**Drosophila melanogaster Prx3 Thioredoxin-dependent peroxide reductase, mitochondrial**

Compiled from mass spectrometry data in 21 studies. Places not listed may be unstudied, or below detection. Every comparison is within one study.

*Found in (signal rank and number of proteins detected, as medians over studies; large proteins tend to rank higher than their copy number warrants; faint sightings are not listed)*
larva; #240 of 5100 (2 studies, 220 to 270)
prepupa; #290 of 6900 (1 study)
flight muscle; #170 of 2200 (1 study)
head; #310 of 4600 (4 studies, 180 to 350)
whole body; #280 of 3100 (3 studies, 90 to 300)
testis; #500 of 5700 (1 study)
embryo; #270 of 1600 (1 study)
S2R+ cells; #480 of 4200 (1 study)
S2 cells; #360 of 1400 (1 study)
S2 cells (Drosophila melanogaster with Cricket paralysis virus); #370 of 1400 (1 study)
midgut; #600 of 1400 (3 studies, 560 to 620)
female reproductive tract; #680 of 1700 (1 study)
trachea; #480 of 700 (1 study)

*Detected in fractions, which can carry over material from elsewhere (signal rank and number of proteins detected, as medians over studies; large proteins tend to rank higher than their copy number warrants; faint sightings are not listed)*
L2-4 cells, membranes; #270 of 3900 (1 study)
L2-4 cells, soluble nuclear extract; #380 of 3800 (1 study)
L2-4 cells, chromatin; #410 of 3400 (1 study)
L2-4 cells, cytoplasm; #470 of 3300 (1 study)
L2-4 cells, final pellet; #710 of 3300 (1 study)
S2 cells, lipid droplets; #910 of 4100 (1 study)

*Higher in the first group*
dissected guts of adult male Drosophila melanogaster; P. entomophila infection (16 h) vs uninfected: 1.5x (n=5)
dissected guts of adult female Drosophila melanogaster; P. entomophila infection (16 h) vs uninfected: 1.7x (n=5)

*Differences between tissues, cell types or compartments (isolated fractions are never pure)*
Drosophila melanogaster; jump muscle vs flight muscle: 6x lower (n=2)